## Oryza sativa HATB – Probable histone acetyltransferase type B catalytic subunit

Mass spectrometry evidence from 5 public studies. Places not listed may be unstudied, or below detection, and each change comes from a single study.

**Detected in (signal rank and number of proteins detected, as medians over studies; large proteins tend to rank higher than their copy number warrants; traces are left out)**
  leaf (Oryza sativa with Magnaporthe oryzae)	rank 1500 of 2300 (1 study)
  leaf	rank 3800 of 7500 (5 studies, 1200 to 5200)
  seed	rank 3700 of 6000 (1 study)